== Ap1ar – Adaptor-related protein complex 1 associated regulatory protein in Rattus norvegicus [A0A0G2K0K6] ==

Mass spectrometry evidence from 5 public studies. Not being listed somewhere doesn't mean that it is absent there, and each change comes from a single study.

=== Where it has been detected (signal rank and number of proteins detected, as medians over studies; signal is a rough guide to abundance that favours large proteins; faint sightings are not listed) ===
- NR8383 cells | no. 2800 of 6000 (1 study)
- heart | no. 4400 of 6700 (1 study)
- hippocampus | no. 5900 of 8900 (2 studies, 5300 to 6600)

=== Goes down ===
- 7-day myotubes vs undifferentiated myoblasts — membrane-enriched fraction of rat L6 myoblast cell line differentiated into myotubes — 1.7x (n=3)